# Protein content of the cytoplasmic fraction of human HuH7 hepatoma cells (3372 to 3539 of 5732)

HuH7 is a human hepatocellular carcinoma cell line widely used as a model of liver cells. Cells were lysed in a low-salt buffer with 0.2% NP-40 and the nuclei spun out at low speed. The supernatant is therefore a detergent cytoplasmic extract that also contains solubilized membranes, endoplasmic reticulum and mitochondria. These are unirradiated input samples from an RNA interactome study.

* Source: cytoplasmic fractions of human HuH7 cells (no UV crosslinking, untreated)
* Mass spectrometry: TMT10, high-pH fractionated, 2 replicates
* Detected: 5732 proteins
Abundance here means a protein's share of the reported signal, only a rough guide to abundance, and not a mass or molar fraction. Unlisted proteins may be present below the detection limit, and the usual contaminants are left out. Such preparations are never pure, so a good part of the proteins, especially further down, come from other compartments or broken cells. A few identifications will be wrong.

| symbol | protein id | protein | share (ppm) | known location |
| --- | --- | --- | --- | --- |
| DIS3L | Q8TF46 | DIS3-like exonuclease 1 | 59 | cytoplasm |
| RRAS2 | A0A0C4DGH2 | Ras-related protein R-Ras2 | 59 |  |
| ARHGEF12 | E9PMR6 | Rho guanine nucleotide exchange factor 12 | 59 |  |
| ARF6 | P62330 | ADP-ribosylation factor 6 | 59 | cytoplasm and cytosol |
| TTC33 | Q6PID6 | Tetratricopeptide repeat protein 33 | 59 |  |
| QTRT1 | Q9BXR0 | Queuine tRNA-ribosyltransferase catalytic subunit 1 | 59 | cytoplasm and mitochondrion |
| CMSS1 | C9J384 | Protein CMSS1 | 59 |  |
| NELFCD | H0UI80 | Negative elongation factor C/D | 59 |  |
| UBE2D3 | A0A087WY85 | Ubiquitin-conjugating enzyme E2 D3 | 59 |  |
| RHOG | P84095 | Rho-related GTP-binding protein RhoG | 59 | cell membrane |
| PPP1R21 | Q6ZMI0 | Protein phosphatase 1 regulatory subunit 21 | 59 | early endosome |
| GAN | Q9H2C0 | Gigaxonin | 59 | cytoplasm and cytoskeleton |
| USP16 | Q9Y5T5 | Ubiquitin carboxyl-terminal hydrolase 16 | 59 | nucleus and cytoplasm |
| SLC12A9 | Q9BXP2 | Solute carrier family 12 member 9 | 59 | cell membrane and lysosome |
| DNAJC1 | Q96KC8 | DnaJ homolog subfamily C member 1 | 58 | endoplasmic reticulum and nucleus |
| YES1 | J3QRU1 | Tyrosine-protein kinase | 58 |  |
| SCCPDH | Q8NBX0 | Saccharopine dehydrogenase-like oxidoreductase | 58 |  |
| LGALS8 | O00214 | Galectin-8 | 58 | cytoplasmic vesicle and cytoplasm |
| CCNH | P51946 | Cyclin-H | 58 | nucleus |
| CKAP2L | Q8IYA6 | Cytoskeleton-associated protein 2-like | 58 | cytoplasm and cytoskeleton |
| RPS28 | P62857 | Small ribosomal subunit protein eS28 | 58 | cytoplasm and cytosol |
| FRA10AC1 | Q70Z53 | Protein FRA10AC1 | 58 | nucleus |
| C1orf52 | Q8N6N3 | UPF0690 protein C1orf52 | 58 |  |
| PELP1 | Q8IZL8 | Proline-, glutamic acid- and leucine-rich protein 1 | 58 | nucleus and nucleolus |
| CEP78 | A8MST6 | Centrosomal protein of 78 kDa | 58 |  |
| HMGA1 | P17096 | High mobility group protein HMG-I/HMG-Y | 58 | nucleus and chromosome |
| BRCA2 | P51587 | Breast cancer type 2 susceptibility protein | 58 | nucleus and cytoplasm |
| LRRC8A | Q8IWT6 | Volume-regulated anion channel subunit LRRC8A | 58 | cell membrane and lysosome |
| RNPS1 | H3BMM9 | RNA-binding protein with serine-rich domain 1 | 58 |  |
| SPTLC1 | O15269 | Serine palmitoyltransferase 1 | 58 | endoplasmic reticulum |
| ERAL1 | O75616 | GTPase Era, mitochondrial | 58 | mitochondrion |
| NRAS | P01111 | GTPase NRas | 58 | cell membrane and Golgi |
| MARS2 | Q96GW9 | Methionine--tRNA ligase, mitochondrial | 58 | mitochondrion |
| EMC3 | Q9P0I2 | ER membrane protein complex subunit 3 | 58 | endoplasmic reticulum |
| TOMM20 | Q15388 | Mitochondrial import receptor subunit TOM20 homolog | 58 | mitochondrion |
| TRAPPC3 | A0A087WWM0 | Trafficking protein particle complex subunit 3 | 58 |  |
| PIN4 | Q9Y237 | Peptidyl-prolyl cis-trans isomerase NIMA-interacting 4 | 58 | nucleus and nucleolus |
| CORO1A | H3BRY3 | Coronin | 58 |  |
| BUD23 | O43709 | 18S rRNA (guanine-N(7))-methyltransferase | 58 | nucleus and nucleoplasm |
| STARD10 | A0A087WXR2 | PCTP-like protein | 58 |  |
| ASAP1 | A0A0A0MRE5 | Arf-GAP with SH3 domain, ANK repeat and PH domain-containing protein 1 | 58 |  |
| RIN1 | Q13671 | Ras and Rab interactor 1 | 58 | cytoplasm and membrane |
| DHX40 | Q8IX18 | Probable ATP-dependent RNA helicase DHX40 | 58 |  |
| SKP1 | E5RJR5 | S-phase kinase-associated protein 1 | 58 |  |
| ENOPH1 | Q9UHY7 | Enolase-phosphatase E1 | 58 | cytoplasm and nucleus |
| EFHD2 | Q96C19 | EF-hand domain-containing protein D2 | 57 | membrane raft |
| KLB | Q86Z14 | Beta-klotho | 57 | cell membrane |
| RCC1L | Q96I51 | RCC1-like G exchanging factor-like protein | 57 | mitochondrion |
| HAUS5 | O94927 | HAUS augmin-like complex subunit 5 | 57 | cytoplasm and cytoskeleton |
| MRPL43 | Q8N983 | Large ribosomal subunit protein mL43 | 57 | mitochondrion |
| LSR | M0QZL9 | Lipolysis-stimulated lipoprotein receptor | 57 |  |
| LGMN | Q99538 | Legumain | 57 | lysosome |
| CAPNS1 | A0A075B7C0 | Calpain small subunit 1 | 57 |  |
| UIMC1 | Q96RL1 | BRCA1-A complex subunit RAP80 | 57 | nucleus |
| BHMT2 | Q9H2M3 | S-methylmethionine--homocysteine S-methyltransferase BHMT2 | 57 |  |
| PHKA2 | P46019 | Phosphorylase b kinase regulatory subunit alpha, liver isoform | 57 | cell membrane |
| SEPSECS | Q9HD40 | O-phosphoseryl-tRNA(Sec) selenium transferase | 57 | cytoplasm |
| IGSF1 | Q8N6C5 | Immunoglobulin superfamily member 1 | 57 | membrane and secreted |
| DDRGK1 | Q96HY6 | DDRGK domain-containing protein 1 | 57 | endoplasmic reticulum |
| BRAF | P15056 | Serine/threonine-protein kinase B-raf | 57 | nucleus and cytoplasm |
| EIF2B2 | P49770 | Translation initiation factor eIF2B subunit beta | 57 | cytoplasm and cytosol |
| RIF1 | Q5UIP0 | Telomere-associated protein RIF1 | 57 | nucleus and chromosome |
| TGS1 | Q96RS0 | Trimethylguanosine synthase | 57 | cytoplasm and nucleus |
| KIF3A | A0A087X011 | Kinesin-like protein | 57 |  |
| PHF23 | I3L4Q4 | PHD finger protein 23 | 57 |  |
| ARMCX3 | Q9UH62 | Armadillo repeat-containing X-linked protein 3 | 57 | mitochondrion and cytoplasm |
| CANT1 | Q8WVQ1 | Soluble calcium-activated nucleotidase 1 | 57 | endoplasmic reticulum and Golgi |
| PPT1 | E9PIA8 | Palmitoyl-protein thioesterase 1 | 57 |  |
| KRR1 | Q13601 | KRR1 small subunit processome component homolog | 57 | nucleus and nucleolus |
| APBB1IP | Q7Z5R6 | Amyloid beta A4 precursor protein-binding family B member 1-interacting protein | 57 | cell membrane and cell projection |
| ARHGEF5 | Q12774 | Rho guanine nucleotide exchange factor 5 | 57 | cytoplasm and nucleus |
| CWF19L2 | Q2TBE0 | CWF19-like protein 2 | 57 |  |
| RBX1 | P62877 | E3 ubiquitin-protein ligase RBX1 | 57 | cytoplasm and nucleus |
| FTSJ1 | Q9UET6 | tRNA (cytidine(32)/guanosine(34)-2'-O)-methyltransferase | 57 | cytoplasm and nucleus |
| ARHGEF28 | Q8N1W1 | Rho guanine nucleotide exchange factor 28 | 57 | cytoplasm and cell membrane |
| NKRF | O15226 | NF-kappa-B-repressing factor | 57 | nucleus and nucleolus |
| THAP12 | O43422 | 52 kDa repressor of the inhibitor of the protein kinase | 57 |  |
| DPAGT1 | Q9H3H5 | UDP-N-acetylglucosamine--dolichyl-phosphate N-acetylglucosaminephosphotransferase | 57 | endoplasmic reticulum |
| SPG7 | Q9UQ90 | Mitochondrial inner membrane m-AAA protease component paraplegin | 57 | mitochondrion |
| ANXA1 | P04083 | Annexin A1 | 57 | nucleus and cytoplasm |
| TUT1 | F5H0R1 | Speckle targeted PIP5K1A-regulated poly(A) polymerase | 56 |  |
| COX15 | Q7KZN9 | Heme A synthase COX15 | 56 | mitochondrion |
| PTCD2 | Q8WV60 | Pentatricopeptide repeat-containing protein 2, mitochondrial | 56 | mitochondrion |
| WWC1 | H3BLZ3 | Protein KIBRA | 56 |  |
| PRKRIP1 | Q9H875 | PRKR-interacting protein 1 | 56 | nucleus and nucleolus |
| CDC42BPA | A0A0A0MRJ0 | Serine/threonine-protein kinase MRCK alpha | 56 |  |
| RAPGEF2 | H0Y8T6 | Rap guanine nucleotide exchange factor 2 | 56 |  |
| GNAI3 | P08754 | Guanine nucleotide-binding protein G(i) subunit alpha-3 | 56 | cytoplasm and cell membrane |
| NUMB | P49757 | Protein numb homolog | 56 | cell membrane and endosome membrane |
| PTPN12 | Q05209 | Tyrosine-protein phosphatase non-receptor type 12 | 56 | cytoplasm and cell junction |
| STX12 | B1AJQ6 | Syntaxin-12 | 56 |  |
| C7ORF50 | C9JQV0 | Cholesin | 56 |  |
| SGTA | O43765 | Small glutamine-rich tetratricopeptide repeat-containing protein alpha | 56 | cytoplasm and nucleus |
| TFCP2 | Q12800 | Alpha-globin transcription factor CP2 | 56 | nucleus |
| BIRC2 | E9PMH5 | Baculoviral IAP repeat-containing protein 2 | 56 |  |
| RPUSD4 | Q96CM3 | Pseudouridylate synthase RPUSD4, mitochondrial | 56 | mitochondrion and nucleus |
| FDX1 | P10109 | Adrenodoxin, mitochondrial | 56 | mitochondrion |
| TVP23C | C9JYS5 | Golgi apparatus membrane protein TVP23 homolog | 56 |  |
| ITGB5 | P18084 | Integrin beta-5 | 56 | cell membrane |
| LLGL2 | J3QRV5 | Lethal(2) giant larvae protein homolog 2 | 56 |  |
| ASAP2 | O43150 | Arf-GAP with SH3 domain, ANK repeat and PH domain-containing protein 2 | 56 | cytoplasm and Golgi |
| IRS1 | P35568 | Insulin receptor substrate 1 | 56 | cytoplasm and nucleus |
| N4BP2 | Q86UW6 | NEDD4-binding protein 2 | 56 | cytoplasm |
| SLX9 | Q9NSI2 | Ribosome biogenesis protein SLX9 homolog | 56 | nucleus and nucleolus |
| E7EQ34 | E7EQ34 | Golgi SNAP receptor complex member 2 | 56 |  |
| NEDD8 | Q15843 | Ubiquitin-like protein NEDD8 | 56 | nucleus |
| EED | O75530 | Polycomb protein EED | 55 | nucleus and chromosome |
| LDLRAP1 | Q5SW96 | Low density lipoprotein receptor adapter protein 1 | 55 | cytoplasm |
| PRPF39 | Q86UA1 | Pre-mRNA-processing factor 39 | 55 | nucleus |
| ARL5B | Q96KC2 | ADP-ribosylation factor-like protein 5B | 55 |  |
| ARID3B | Q8IVW6 | AT-rich interactive domain-containing protein 3B | 55 | nucleus |
| FLCN | Q8NFG4 | Folliculin | 55 | lysosome and cytoplasm |
| HP1BP3 | Q5SSJ5 | Heterochromatin protein 1-binding protein 3 | 55 | nucleus and chromosome |
| POLR1G | O15446 | DNA-directed RNA polymerase I subunit RPA34 | 55 | nucleus and nucleolus |
| POM121C | A8CG34 | Nuclear envelope pore membrane protein POM 121C | 55 | nucleus and nuclear pore complex |
| CISD2 | Q8N5K1 | CDGSH iron-sulfur domain-containing protein 2 | 55 | endoplasmic reticulum and mitochondrion |
| FAU | E9PR30 | 40S ribosomal protein S30 | 55 |  |
| POLDIP3 | Q9BY77 | Polymerase delta-interacting protein 3 | 55 | nucleus and cytoplasm |
| TRIM26 | Q12899 | Tripartite motif-containing protein 26 | 55 | cytoplasm and nucleus |
| TOLLIP | Q9H0E2 | Toll-interacting protein | 55 | cytoplasm and endosome |
| LCMT1 | Q9UIC8 | Leucine carboxyl methyltransferase 1 | 55 |  |
| MRPL45 | A0A087X2D5 | 39S ribosomal protein L45, mitochondrial | 55 |  |
| TRIM56 | Q9BRZ2 | E3 ubiquitin-protein ligase TRIM56 | 55 | cytoplasm |
| ASPSCR1 | Q9BZE9 | Tether containing UBX domain for GLUT4 | 55 | endomembrane system and endoplasmic reticulum |
| AP2S1 | M0QYZ2 | AP-2 complex subunit sigma | 55 |  |
| FAM162A | F8W7Q4 | Protein FAM162A | 55 |  |
| SNRPGP15 | A8MWD9 | Putative small nuclear ribonucleoprotein G-like protein 15 | 55 | nucleus |
| UNC119B | A6NIH7 | Protein unc-119 homolog B | 55 | cell projection and cilium |
| SLC2A1 | P11166 | Solute carrier family 2, facilitated glucose transporter member 1 | 55 | cell membrane and melanosome |
| DEF8 | Q6ZN54 | Differentially expressed in FDCP 8 homolog | 55 |  |
| FAM120B | A0A0D9SEJ5 | Constitutive coactivator of peroxisome proliferator-activated receptor gamma | 54 |  |
| UBE2N | P61088 | Ubiquitin-conjugating enzyme E2 N | 54 | nucleus and cytoplasm |
| DDX55 | F5H5U2 | ATP-dependent RNA helicase DDX55 | 54 |  |
| PARL | Q9H300 | Presenilin-associated rhomboid-like protein, mitochondrial | 54 | mitochondrion and nucleus |
| ATP6V1G1 | O75348 | V-type proton ATPase subunit G 1 | 54 | apical cell membrane |
| VPS41 | P49754 | Vacuolar protein sorting-associated protein 41 homolog | 54 | endosome membrane and late endosome membrane |
| BABAM1 | Q9NWV8 | BRISC and BRCA1-A complex member 1 | 54 | cytoplasm and nucleus |
| ESS2 | Q96DF8 | Splicing factor ESS-2 homolog | 54 | nucleus |
| DDX41 | J3KNN5 | Probable ATP-dependent RNA helicase DDX41 | 54 |  |
| CNOT4 | O95628 | CCR4-NOT transcription complex subunit 4 | 54 | cytoplasm and nucleus |
| REXO2 | H0YGR4 | Oligoribonuclease, mitochondrial | 54 |  |
| HSPA12A | O43301 | Heat shock 70 kDa protein 12A | 54 | cytoplasm and nucleus |
| SGO1 | Q5FBB7 | Shugoshin 1 | 54 | nucleus and chromosome |
| BTBD10 | B7Z503 | BTB (POZ) domain containing 10, isoform CRA_c | 54 |  |
| SLC43A2 | Q8N370 | Large neutral amino acids transporter small subunit 4 | 54 | cell membrane and basolateral cell membrane |
| VAMP7 | P51809 | Vesicle-associated membrane protein 7 | 54 | cytoplasmic vesicle and secretory vesicle membrane |
| PARVB | Q9HBI1 | Beta-parvin | 54 | cell junction and focal adhesion |
| SELO | A0A087X0Q9 | Selenoprotein O | 54 |  |
| CCDC134 | Q9H6E4 | Coiled-coil domain-containing protein 134 | 54 | endoplasmic reticulum and secreted |
| RNASEH2A | O75792 | Ribonuclease H2 subunit A | 54 | nucleus |
| SYPL1 | C9JYN0 | Synaptophysin-like protein 1 | 54 |  |
| PEX1 | A0A0C4DG33 | Peroxisome biogenesis factor 1 | 54 |  |
| FNTA | P49354 | Protein farnesyltransferase/geranylgeranyltransferase type-1 subunit alpha | 54 |  |
| TEX30 | A0A0C4DFW4 | Testis-expressed sequence 30 protein | 54 |  |
| KBTBD4 | Q9NVX7 | Kelch repeat and BTB domain-containing protein 4 | 54 |  |
| TBC1D20 | Q96BZ9 | TBC1 domain family member 20 | 54 | membrane |
| TMEM63A | O94886 | Mechanosensitive cation channel TMEM63A | 54 | lysosome and early endosome membrane |
| PDE3B | Q13370 | cGMP-inhibited 3',5'-cyclic phosphodiesterase 3B | 54 | membrane |
| SLBP | E7EUV9 | Histone RNA hairpin-binding protein | 54 |  |
| RPRD1A | Q96P16 | Regulation of nuclear pre-mRNA domain-containing protein 1A | 54 | nucleus |
| PCK2 | H0YM31 | Phosphoenolpyruvate carboxykinase | 54 |  |
| ZKSCAN1 | P17029 | Zinc finger protein with KRAB and SCAN domains 1 | 54 | nucleus |
| HCAR3 | P49019 | Hydroxycarboxylic acid receptor 3 | 53 | cell membrane |
| RBSN | Q9H1K0 | Rabenosyn-5 | 53 | cell membrane and early endosome membrane |
| SPRYD4 | Q8WW59 | SPRY domain-containing protein 4 | 53 |  |
| ATP11B | Q9Y2G3 | Phospholipid-transporting ATPase IF | 53 | recycling endosome membrane and early endosome |
| ESRP2 | Q9H6T0 | Epithelial splicing regulatory protein 2 | 53 | nucleus |
| KBTBD6 | Q86V97 | Kelch repeat and BTB domain-containing protein 6 | 53 | cytoplasm and nucleus |